# Sus scrofa GCN1 (GCN1 activator of EIF2AK4)

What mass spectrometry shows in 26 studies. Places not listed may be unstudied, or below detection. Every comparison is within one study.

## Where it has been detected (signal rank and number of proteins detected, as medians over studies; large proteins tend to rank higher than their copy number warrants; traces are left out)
* anterior pituitary cells; no. 380 of 6400 (1 study)
* IPEC-J2 cells (Sus scrofa with Salmonella enterica); no. 270 of 2100 (1 study)
* granulosa cells; no. 370 of 3700 (2 studies, 300 to 440)
* IPEC-J2 cells; no. 370 of 2000 (1 study)
* endometrium; no. 700 of 5100 (1 study)
* pancreas; no. 820 of 6500 (2 studies, 710 to 940)
* pancreatic ductal organoids; no. 1100 of 8300 (1 study)
* pituitary gland; no. 1200 of 6400 (1 study)
* vocal fold; no. 590 of 1600 (1 study)
* kidney; no. 870 of 3300 (1 study)
* jejunum (Sus scrofa domesticus with Porcine epidemic diarrhea virus); no. 590 of 1300 (1 study)
* lung lower lobe; no. 1000 of 3200 (1 study)
* oocytes; no. 770 of 1700 (1 study)
* left atrium; no. 1400 of 5200 (1 study)
* liver; no. 1500 of 5600 (1 study)
* stomach fundus; no. 960 of 2400 (1 study)
* jejunum; no. 730 of 1300 (1 study)
* lung upper lobe; no. 1100 of 2900 (1 study)
* right atrium; no. 1500 of 5200 (1 study)
* right ventricle; no. 1500 of 5000 (1 study)
* proximal colon; no. 1300 of 3500 (1 study)
* stomach pylorus; no. 1200 of 3000 (1 study)
* distal colon; no. 1200 of 3200 (1 study)
* skeletal muscle; no. 1200 of 3000 (1 study)
* left ventricle; no. 1500 of 5000 (1 study)
* breast; no. 1100 of 2200 (1 study)
* duodenum; no. 1300 of 3500 (1 study)
* peripheral blood mononuclear cells; no. 1200 of 2800 (1 study)
* cecum; no. 1400 of 3500 (1 study)
* longissimus dorsi muscle; no. 1700 of 5100 (1 study)
* lung; no. 2100 of 6100 (1 study)
* ileum; no. 1500 of 3300 (1 study)
* airway leukocytes; no. 1400 of 2400 (1 study)
* caudate nucleus; no. 2200 of 5100 (1 study)
* artery; no. 1500 of 2100 (1 study)
* cerebral cortex; no. 2200 of 4600 (1 study)
* jejunum; no. 2000 of 3500 (1 study)
* lung; no. 2500 of 4600 (1 study)
* heart left ventricle; no. 2200 of 3500 (1 study)

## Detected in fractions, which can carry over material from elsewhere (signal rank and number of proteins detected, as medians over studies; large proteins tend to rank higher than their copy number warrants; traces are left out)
* breast, decellularized extracellular matrix; no. 340 of 1300 (1 study)